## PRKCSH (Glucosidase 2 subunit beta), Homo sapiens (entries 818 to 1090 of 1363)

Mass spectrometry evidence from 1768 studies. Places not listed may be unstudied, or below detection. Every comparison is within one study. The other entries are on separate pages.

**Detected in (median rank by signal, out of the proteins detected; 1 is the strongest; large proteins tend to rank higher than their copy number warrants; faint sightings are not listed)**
- Hs68 cells | #440 of 1200 (1 study)
- dentate gyrus | #940 of 4900 (1 study)
- cultured breast cell line | #1100 of 6900 (1 study)
- NUGC-4 cells | #660 of 2300 (1 study)
- thyroid | #600 of 1900 (3 studies, 290 to 810)
- interventricular septum | #1000 of 5400 (1 study)
- NCH82 cells | #700 of 2600 (1 study)
- skeletal muscle fibers | #640 of 2200 (5 studies, 400 to 1100)
- stratum corneum | #830 of 3500 (1 study)
- QH cells | #830 of 3500 (1 study)
- saliva | #390 of 790 (9 studies, middle half 310 to 430)
- 3D intestinal model (Homo sapiens with Entamoeba histolytica) | #490 of 1200 (1 study)
- substantia nigra | #980 of 4800 (3 studies, 860 to 1300)
- MKN45 cells | #700 of 2400 (1 study)
- frontal cortex | #860 of 3700 (5 studies, 550 to 1800)
- meninges | #750 of 2800 (2 studies, 520 to 970)
- HFF cells infected with parasites (Toxoplasma gondii with Homo sapiens) | #910 of 4000 (1 study)
- organotypic epidermis | #1200 of 6700 (1 study)
- skin dermal-epidermal junction | #440 of 920 (1 study)
- upper respiratory tract swabs (Homo sapiens with Severe acute respiratory syndrome coronavirus 2) | #500 of 1200 (1 study)
- cerebral cortex | #1100 of 5500 (5 studies, 590 to 1700)
- ocular surface | #580 of 1600 (1 study)
- blood serum | #530 of 1300 (1 study)
- lung alveoli | #610 of 1700 (1 study)
- outer annulus fibrosus | #580 of 1500 (1 study)
- right ventricle myocardium | #760 of 2600 (1 study)
- right atrial appendage | #940 of 3900 (1 study)
- white matter | #900 of 3600 (3 studies, 700 to 1500)
- bronchoalveolar lavage fluid (Homo sapiens with Severe acute respiratory syndrome coronavirus 2) | #400 of 720 (1 study)
- mural thrombus | #630 of 1700 (1 study)
- SCaBER cells | #1100 of 5400 (1 study)
- abdominal aorta | #380 of 600 (1 study)
- mammary gland | #480 of 950 (1 study)
- RD cells (Homo sapiens with Enterovirus A71) | #790 of 2600 (1 study)
- cerebellar cortex | #600 of 1500 (1 study)
- prefrontal cortex | #640 of 1600 (3 studies, 230 to 820)
- maternal-fetal contact region | #550 of 1200 (1 study)
- hematopoietic stem cells | #950 of 3500 (1 study)
- teratoma | #950 of 3400 (1 study)
- vertebra bone marrow | #1200 of 5400 (1 study)
- gingiva | #620 of 1400 (1 study)
- air-liquid interface bronchial epithelial cultures (Homo sapiens with Rhinovirus C) | #720 of 1900 (1 study)
- small intestine epithelium | #500 of 890 (1 study)
- soleus muscle | #1200 of 4700 (2 studies, 1100 to 1200)
- HFE145 cells | #840 of 2400 (1 study)
- myocardium | #910 of 2800 (1 study)
- drain fluid | #660 of 1500 (1 study)
- anus | #870 of 2600 (1 study)
- HMEC-1 cells | #1000 of 3300 (1 study)
- OCI cells | #940 of 2900 (1 study)
- cerebellum | #1100 of 3700 (5 studies, 540 to 2100)
- imBMEP-A cells | #1100 of 3500 (1 study)
- C-33 A cells | #670 of 1400 (1 study)
- olfactory bulb | #1000 of 3000 (2 studies, 780 to 1200)
- trigeminal ganglion | #880 of 2300 (1 study)
- premotor cortex | #1100 of 3700 (1 study)
- D283 Med cells | #1800 of 9600 (1 study)
- left ventricle myocardium | #980 of 2700 (2 studies, 700 to 1300)
- semen | #530 of 780 (1 study)
- appendix | #850 of 2000 (1 study)
- brainstem | #1200 of 4000 (1 study)
- CHME3 cells | #1200 of 3800 (1 study)
- sensorimotor cortex | #1100 of 3200 (1 study)
- cortical plate | #970 of 2600 (1 study)
- inner annulus fibrosus | #600 of 970 (1 study)
- heart | #1000 of 2800 (5 studies, 400 to 1300)
- decidua | #840 of 1900 (1 study)
- surgical drain fluid | #800 of 1700 (1 study)
- middle temporal gyrus | #1100 of 3200 (1 study)
- adrenal medulla | #960 of 2400 (1 study)
- amygdala | #820 of 1700 (1 study)
- urine | #900 of 2000 (7 studies, 520 to 1300)
- NP/inner annulus fibrosus | #630 of 990 (1 study)
- endometrial organoids | #670 of 1100 (1 study)
- intervertebral disc (Homo sapiens with Mycobacterium tuberculosis) | #770 of 1400 (1 study)
- skeletal muscle | #1000 of 2200 (15 studies, middle half 800 to 1100)
- medulla oblongata | #1200 of 2900 (1 study)
- temporal cortex | #1600 of 4800 (2 studies, 1500 to 1600)
- temporal lobe | #1400 of 3800 (1 study)
- type 2 skeletal muscle fibers | #1000 of 1900 (1 study)
- gastric tumor tissue immune cells | #960 of 1600 (1 study)
- TIG-3 cells | #2000 of 6700 (1 study)
- bone marrow reticulocytes | #1000 of 1700 (1 study)
- intervertebral disc | #920 of 1400 (1 study)
- type 1 skeletal muscle fibers | #1100 of 1900 (1 study)
- gastric tumor stroma | #1000 of 1500 (1 study)
- gastric tumor tissue | #1000 of 1500 (1 study)
- dental plaque (microbial community with Homo sapiens) | #1300 of 2500 (1 study)
- parietal cortex | #1700 of 3700 (1 study)
- occipital cortex | #1800 of 3800 (1 study)
- metastatic tumor | #1400 of 2100 (1 study)

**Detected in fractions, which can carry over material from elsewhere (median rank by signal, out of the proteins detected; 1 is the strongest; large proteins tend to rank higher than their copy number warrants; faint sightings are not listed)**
- HEK293T cells, SEC61b-positive ER membrane vesicles | #11 of 1700 (1 study)
- HEK293T cells, gel filtration complex fractions | #17 of 1500 (1 study)
- PC-3 cells, membranes | #38 of 4600 (1 study)
- HEK293F cells, microsomes | #34 of 3500 (1 study)
- NLF cells, plasma membrane | #39 of 4300 (1 study)
- K562 cells, mitochondria soluble fraction | #33 of 2200 (1 study)
- MDA-MB-231 cells, membranes | #53 of 4300 (1 study)
- HEK293T cells, REEP5-positive ER membrane vesicles | #53 of 3700 (1 study)
- SH-SY5Y cells, extracellular neuromelanin-like granules | #38 of 1900 (1 study)
- SH-SY5Y cells, plasma membrane | #60 of 4600 (1 study)
- glioblastoma cells, mitochondria-associated membranes | #78 of 7500 (1 study)
- ARPE-19 cells, late endosomes | #45 of 2400 (1 study)
- MCF7 cells, membrane and organelle fraction | #41 of 1800 (1 study)
- neuroblastoma xenograft, plasma membrane | #69 of 4300 (1 study)
- liver, mitochondria | #24 of 480 (1 study)
- K562 cells, mitochondria insoluble fraction | #63 of 2700 (1 study)
- fibroblasts, mitochondria | #60 of 2300 (1 study)
- fibroblasts, organelles | #100 of 6700 (1 study)
- T-47D cells, extracellular vesicles | #33 of 690 (1 study)
- retinal pigment epithelium, mitochondria-enriched fraction | #81 of 4100 (1 study)
- fibroblasts, organelles (Homo sapiens with Murine respirovirus) | #110 of 6700 (1 study)
- IMR-5 cells, plasma membrane | #96 of 4500 (1 study)
- metastatic melanoma tissue, extracellular vesicles | #110 of 6000 (1 study)
- liver, microsomes | #90 of 3800 (1 study)
- apoptotic bodies, extracellular vesicles | #70 of 2200 (1 study)
- placenta, culture medium | #29 of 360 (1 study)
- ARPE-19 cells, early endosomes | #77 of 2600 (1 study)
- adipocytes, mitochondria | #75 of 2000 (1 study)
- NBL-S cells, plasma membrane | #120 of 4800 (1 study)
- fibroblasts, nucleus | #140 of 6600 (1 study)
- HF-TERT fibroblasts, cell surface (Homo sapiens with human cytomegalovirus) | #73 of 1700 (1 study)
- fibroblasts, nucleus (Homo sapiens with Murine respirovirus) | #140 of 6600 (1 study)
- A549 cells, early endosomes (Homo sapiens with Influenza A virus) | #160 of 7400 (1 study)
- NB-EBC1 cells, plasma membrane | #140 of 5000 (1 study)
- engineered vascular tissue, soluble extract | #180 of 8100 (1 study)
- BEAS-2B cells, cytoplasm | #120 of 3800 (1 study)
- HEK293 cells, soluble fraction | #130 of 4300 (1 study)
- MIA PaCa-2 cells, soluble fraction | #91 of 2000 (1 study)
- THP-1 macrophages, lipid droplets | #84 of 1600 (1 study)
- appendix, lysosome-enriched fraction | #100 of 2100 (1 study)
- BxPC-3 cells, culture medium | #110 of 2600 (1 study)
- prostate cancer cells, culture medium | #130 of 3600 (2 studies, 70 to 200)
- pancreatic cancer stem cells, culture medium | #85 of 1400 (1 study)
- myeloma plasma cells, cell surface | #100 of 2000 (1 study)
- fibroblasts, mitochondria-enriched membranes | #130 of 3100 (1 study)
- SiHa cells, cytoplasm | #110 of 2200 (1 study)
- MCF7 cells, nucleus | #75 of 980 (1 study)
- NCCIT cells, membranes | #140 of 3400 (1 study)
- 3D bone model, culture medium | #120 of 2300 (1 study)
- RPMI 8226 cells, cell surface | #130 of 2900 (2 studies, 130 to 140)
- HEK293T cells, lysosomes | #140 of 2700 (1 study)
- MCF-7 cells, extracellular vesicles | #120 of 2000 (3 studies, 120 to 190)
- HEK293 cells, mitochondria | #150 of 3100 (6 studies, 85 to 310)
- DOK cells, migrasomes | #130 of 2300 (1 study)
- HBEC34-KT cells, culture medium | #100 of 1400 (1 study)
- SK-N-AS cells, plasma membrane | #180 of 4400 (1 study)
- 1411H cells, culture medium | #86 of 990 (1 study)
- BxPC-3 cells, extracellular vesicles (Homo sapiens with Rattus norvegicus) | #85 of 960 (1 study)
- SK-N-BE(2)-C cells, plasma membrane | #190 of 4900 (1 study)
- A549 cells, late endosomes (Homo sapiens with Influenza A virus) | #250 of 7200 (1 study)
- kidney organoids, cellular fraction | #190 of 4100 (1 study)
- plasma cells, cell surface | #180 of 3500 (1 study)
- HEK293 cells, exported nanoparticle-condensate complexes | #150 of 2500 (1 study)
- IMR-90 cells, soluble fraction | #260 of 7100 (1 study)
- Caco-2 cells, culture medium | #150 of 2100 (2 studies, 55 to 240)
- HS-5 cells, culture medium | #140 of 1900 (1 study)
- trophectoderm stem cells, cell surface | #100 of 1000 (1 study)
- K562 cells, lysosomes | #200 of 3700 (1 study)
- HCT116 cells, cytoplasm | #180 of 3000 (2 studies, 140 to 220)
- myotubes, culture medium | #170 of 2500 (1 study)
- activated naive B cells, organelles | #73 of 470 (1 study)
- foreskin fibroblasts, cytoplasm | #260 of 5900 (1 study)
- H1650 cells, culture medium | #93 of 730 (1 study)
- pancreatic ductal adenocarcinoma cells, secretome | #200 of 3100 (1 study)
- KM12L4a cells, culture medium | #180 of 2700 (1 study)
- NGP cells, plasma membrane | #270 of 5500 (1 study)
- MIA PaCa-2 cells, culture medium | #180 of 2500 (3 studies, 150 to 250)
- HCA2 fibroblasts, cytosol | #63 of 300 (1 study)
- HEK293T cells, mitochondria | #190 of 2800 (3 studies, 160 to 680)
- hippocampus, RIPA buffer extract | #240 of 4200 (1 study)
- N/TERT keratinocytes, cell surface | #200 of 2800 (1 study)
- pancreatic cancer cells, culture medium | #140 of 1300 (1 study)
- JEG-3 cells, extracellular vesicles | #160 of 1600 (1 study)
- U2OS cells, mitochondria-enriched membranes | #240 of 3900 (1 study)
- glomerulus, cellular fraction | #190 of 2300 (1 study)
- pancreatic cancer cell lines, cell surface | #240 of 3600 (1 study)
- HAP1 cells, mitochondria | #210 of 2700 (1 study)
- aorta, anion exchange early peak | #140 of 1200 (1 study)
- LoVo cells, culture medium | #190 of 2100 (1 study)
- MM.1S cells, cell surface | #230 of 2900 (1 study)
- breast cancer cell lines, culture medium | #160 of 1500 (1 study)
- L363 cells, cell surface | #230 of 3000 (1 study)
- retina, lysis buffer extract | #280 of 4400 (1 study)
- MDA-MB-231 cells, extracellular vesicles | #180 of 1800 (3 studies, 110 to 200)
- HPDE cells, culture medium | #190 of 2000 (1 study)
- skin, amyloid fibril extract | #190 of 1900 (1 study)
- H1703 cells, culture medium | #140 of 1100 (1 study)
- SW1573 cells, culture medium | #140 of 970 (1 study)
- glioblastoma cells, culture medium | #210 of 2300 (2 studies, 120 to 300)
- lung, soluble fraction | #220 of 2300 (1 study)
- brain microvascular endothelial cells, culture medium | #190 of 1700 (1 study)
- retina, RIPA buffer extract | #310 of 4600 (1 study)
- dermal fibroblasts, microfibrils | #75 of 270 (1 study)
- ASC52telo cells, extracellular vesicles | #280 of 3700 (1 study)
- fetal cortex cerebroids, cellular CHAPS-soluble fraction | #250 of 2700 (1 study)
- SUM159PT cells, lipid droplets | #120 of 620 (1 study)
- Huh7 cells, cytoplasm | #370 of 5700 (1 study)
- KG-1a cells, SMA-resistant membranes | #250 of 2700 (1 study)
- HEK293T cells, culture medium | #190 of 1600 (1 study)
- U2OS cells, mitochondrial membranes | #300 of 3600 (1 study)
- pancreatic stellate cells, culture medium | #230 of 2100 (1 study)
- SW480 cells, culture medium | #310 of 3700 (2 studies, 300 to 320)
- mesenchymal stromal cells, extracellular vesicles | #240 of 2200 (1 study)
- HEK293T cells, microsomes | #420 of 6400 (1 study)
- colorectal cancer organoids, culture medium | #320 of 3700 (1 study)
- HNSCC cell lines, culture medium | #290 of 3000 (1 study)
- hippocampus, lysis buffer extract | #340 of 4300 (1 study)
- MRC-5 cells, membranes | #160 of 870 (1 study)
- WI-26 fibroblasts, culture medium | #240 of 2000 (1 study)
- MDA-MB-468 cells, culture medium | #260 of 2400 (1 study)
- HCC4018 cells, culture medium | #210 of 1500 (1 study)
- trophectoderm stem cells, nanovesicles | #250 of 2100 (1 study)
- umbilical vein endothelial cells, mitochondria (Homo sapiens with Acinetobacter baumannii) | #280 of 2600 (1 study)
- ascites, extracellular vesicles | #220 of 1600 (2 studies, 170 to 270)
- liver, low-speed pellet | #330 of 3600 (1 study)
- iPSC-derived cardiomyocytes, culture medium | #220 of 1500 (1 study)
- 16HBE14o- cells, microvesicles | #340 of 3800 (1 study)
- bone marrow mesenchymal stromal cells, culture medium | #240 of 1900 (1 study)
- SH-SY5Y cells, cell surface | #270 of 2300 (1 study)
- HepG2 cells, culture medium | #190 of 1100 (1 study)
- HEK293 cells, cytosol | #340 of 3500 (1 study)
- cancer-associated myofibroblasts, culture medium | #180 of 1000 (1 study)
- RKO cells, culture medium | #270 of 2200 (1 study)
- Huh7 cells, culture medium | #220 of 1400 (1 study)
- platelets, secretome | #260 of 1900 (1 study)
- dental pulp stem cells, culture medium | #280 of 2300 (1 study)
- induced pluripotent stem cells, mitochondria-enriched membranes | #340 of 3300 (1 study)
- MDA-MB-231 cells, culture medium | #310 of 2800 (2 studies, 240 to 390)
- K562 cells, mitochondria | #330 of 3100 (1 study)
- U2OS cells, mitochondria | #270 of 2100 (1 study)
- keratinocytes, culture medium | #230 of 1400 (2 studies, 210 to 240)
- stem cells from human exfoliated deciduous teeth, culture medium | #280 of 2100 (1 study)
- MCF10A cells, extracellular vesicles | #170 of 740 (2 studies, 110 to 220)
- HCT116 cells, membranes | #340 of 3100 (2 studies, 120 to 560)
- bronchial epithelial cells, mucus | #380 of 4000 (1 study)
- cerebral cortex, microvessels | #480 of 6100 (1 study)
- kidney organoids, extracellular matrix | #370 of 3500 (1 study)
- C-33 A cells, cytoplasm | #300 of 2300 (1 study)
- endothelial cells, soluble fraction | #140 of 530 (1 study)
- adipocytes, culture medium | #250 of 1600 (1 study)
- bronchial epithelial cells, apical secretome | #140 of 500 (1 study)
- lung, extracellular vesicles | #270 of 1800 (1 study)
- MEG-01 cells, secretome | #310 of 2300 (1 study)
- BJ fibroblasts, protein aggregates | #250 of 1500 (1 study)
- umbilical vein endothelial cells, mitochondria | #360 of 2900 (1 study)
- MDA-MB-231 cells, cytosol | #430 of 4200 (1 study)
- adipocytes, extracellular vesicles | #200 of 920 (1 study)
- HEK293F cells, cytoplasm | #510 of 5700 (1 study)
- red blood cells, membranes | #220 of 1100 (1 study)
- LAPC-4 cells, extracellular vesicles | #500 of 5600 (1 study)
- HEK293F cells, sucrose cushion pellet | #300 of 2000 (1 study)
- liver, RIPA-soluble fraction | #320 of 2200 (1 study)
- HD-MB03 cells, nucleus | #310 of 2200 (1 study)
- kidney tubulointerstitium, cellular fraction | #300 of 2000 (1 study)
- H1975 cells, culture medium | #240 of 1200 (1 study)
- virions (Zaire ebolavirus with Homo sapiens) | #400 of 3300 (1 study)
- hemodialysis filter membrane eluate, eluate | #220 of 1000 (1 study)
- K562 cells, lysosomal insoluble fraction | #420 of 3600 (1 study)
- HEK293 cells, culture medium | #310 of 1900 (2 studies, 110 to 520)
- SUP-B15 cells, cell surface | #350 of 2300 (1 study)
- HUVEC, culture medium | #400 of 3100 (1 study)
- K562 cells, NP-40-soluble fraction | #540 of 5400 (1 study)
- nasal epithelial cells, mucus | #460 of 4000 (1 study)
- HEK293T cells, extracellular vesicles | #430 of 3400 (2 studies, 370 to 490)
- iPSC-derived astrocytes, extracellular vesicles (Homo sapiens with JC polyomavirus) | #450 of 3600 (1 study)
- SUIT-2 cells, culture medium | #320 of 1900 (1 study)
- neuroblastoma tumoroids, culture medium | #260 of 1200 (1 study)
- virions (Human betaherpesvirus 5 with Homo sapiens) | #360 of 2300 (2 studies, 230 to 490)
- DiFi cells, supermeres | #250 of 1100 (2 studies, 170 to 330)
- stomach, ultrafiltrate below 10 kDa | #310 of 1700 (1 study)
- HCT116 cells, culture medium | #380 of 2400 (2 studies, 330 to 430)
- carotid atherosclerotic plaque, extracellular vesicles | #250 of 1100 (1 study)